Caenorhabditis elegans fln-2 FiLamiN (Actin binding protein) homolog

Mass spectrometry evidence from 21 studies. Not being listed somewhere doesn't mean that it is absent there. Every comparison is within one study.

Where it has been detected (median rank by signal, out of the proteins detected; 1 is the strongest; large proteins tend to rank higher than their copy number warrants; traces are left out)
whole animal; no. 520 of 5000 (3 studies, 350 to 670)
whole organism; no. 640 of 3800 (7 studies, 140 to 1800)
young adult; no. 820 of 3000 (2 studies, 640 to 990)
whole body; no. 1500 of 5100 (4 studies, 1200 to 1700)
adult worm; no. 1200 of 1900 (1 study)
dauer larva; no. 1900 of 3100 (1 study)

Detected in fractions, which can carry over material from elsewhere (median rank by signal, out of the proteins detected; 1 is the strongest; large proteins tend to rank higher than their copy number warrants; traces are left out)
whole animal, insoluble fraction; no. 490 of 3900 (1 study)
whole animal, polysomes; no. 860 of 2900 (1 study)
whole-animal lysate, soluble fraction; no. 1200 of 4000 (1 study)

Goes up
GCN1 mutant vs wild type, young — polysome fraction of Caenorhabditis elegans — 1.7x (n=3)
added Sip1 vs no added chaperone — insoluble fraction of lysate from non-synchronized hsp-17 deletion Caenorhabditis elegans heated at 37 °C — 15x (n=4)
daf-2(e1370) vs wild type, both at day 15 of adulthood — whole adult C. elegans worms — 1.6x (n=4)

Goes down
ptl-1(ok621) knockout vs wild type — whole adult Caenorhabditis elegans worms at day 2 — 2.2x (n=3)

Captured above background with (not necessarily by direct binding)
MSTR-1::TurboID pull-down vs wild-type N2 (no TurboID) — streptavidin pull-downs from L4-stage Caenorhabditis elegans worms grown on OP50 with biotin at 25 C — 13x (n=3)
GS::RPM-1 (wild-type or ligase-dead) pull-down vs GS::GFP pull-down — mixed-stage Caenorhabditis elegans whole-animal lysates, GS-tag affinity purifications — 7.9x (n=6)
UFD-3 TurboID pull-down vs no TurboID control — streptavidin pull-downs from Caenorhabditis elegans worms — 4.6x (n=3)

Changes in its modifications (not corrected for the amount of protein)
K1790 ubiquitination (diGly remnant on lysine) (A0A0K3ASN9): rpn-6 RNAi vs empty-vector RNAi — whole day-5 adult Caenorhabditis elegans worms — 3.5x higher (n=3)